# Brain phosphoproteome of K3 tauopathy mice treated with the anti-Tau antibody HJ8.5 compared with vehicle

K3 mice express human Tau with the K369I mutation in neurons and develop Tau pathology. HJ8.5, the murine version of the clinically tested pan-Tau antibody tilavonemab, was given as passive immunotherapy. Phosphopeptides from left brain hemispheres without cerebellum of treated and vehicle-treated male K3 mice were enriched and quantified with TMTpro tags.

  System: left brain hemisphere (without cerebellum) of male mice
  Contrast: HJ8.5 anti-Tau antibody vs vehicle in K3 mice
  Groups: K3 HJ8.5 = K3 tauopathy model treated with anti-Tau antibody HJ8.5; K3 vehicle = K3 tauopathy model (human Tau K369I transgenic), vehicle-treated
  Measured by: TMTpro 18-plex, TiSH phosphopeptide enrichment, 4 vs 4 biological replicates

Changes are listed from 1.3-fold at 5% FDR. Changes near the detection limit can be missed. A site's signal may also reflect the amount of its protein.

Of 7340 phosphorylation sites compared, 1 was higher and 1 lower in “K3 HJ8.5” than in “K3 vehicle”.

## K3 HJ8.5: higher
Mb21d2 S376 [Q8C525]: 1.8x, 4/4 agree, q=0.05.

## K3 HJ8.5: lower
Rpl24 S64 [Q8BP67]: 3.5x, 4/4 agree, q=0.01.

Two sites passed the test: one on the poorly characterised protein MB21D2, higher, and one on ribosomal protein eL24, lower. Each rests on a single site, so neither points to a pathway.